## MECR PKS_ER domain-containing protein, Gallus gallus

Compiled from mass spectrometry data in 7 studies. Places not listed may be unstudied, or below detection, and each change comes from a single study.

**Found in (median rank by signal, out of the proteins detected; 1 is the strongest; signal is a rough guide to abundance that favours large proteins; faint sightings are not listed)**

- liver  no. 1600 of 5300 (1 study)
- chondrogenic micromass culture  no. 2000 of 5900 (1 study)
- DT40 cells  no. 2800 of 5100 (2 studies, 2200 to 3400)
- bursa of Fabricius (Gallus gallus with Reticuloendotheliosis virus)  no. 3300 of 5600 (1 study)
- brain  no. 3800 of 6300 (1 study)

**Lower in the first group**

- day 15 vs day 1 of chondrogenic culture [chondrogenic micromass cultures from chicken embryonic limb bud chondroprogenitor cells]: 2.3x (n=3)
- day 6 vs day 1 of chondrogenic culture [chondrogenic micromass cultures from chicken embryonic limb bud chondroprogenitor cells]: 3.2x (n=3)

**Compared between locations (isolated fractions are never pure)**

- migrasomes (trypsin) vs cell body [Gallus gallus embryo cells]: 1.8x higher (n=2)